## Large ribosomal subunit protein uL15 (rplO), Zymomonas mobilis

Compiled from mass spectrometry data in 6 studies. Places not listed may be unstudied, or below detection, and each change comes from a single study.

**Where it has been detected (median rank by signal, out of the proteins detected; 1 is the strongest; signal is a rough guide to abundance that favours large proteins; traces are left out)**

• cultured cells	no. 78 of 1500 (6 studies, 59 to 120)

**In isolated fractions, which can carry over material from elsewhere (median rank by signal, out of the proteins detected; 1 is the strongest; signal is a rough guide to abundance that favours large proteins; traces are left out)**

• cultured cells, culture medium	no. 150 of 1200 (1 study)

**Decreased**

• cell pellets of Zymomonas mobilis ZM4 expressing Caulobacter crescentus glycosyl hydrolase GH3 | cellobiose-adapted growth vs glucose growth | 1.9× (n=3)
• extracellular fraction (culture supernatant) of Zymomonas mobilis ZM4 expressing Caulobacter crescentus glycosyl hydrolase GH3 | cellobiose-adapted growth vs glucose growth | 1.9× (n=3)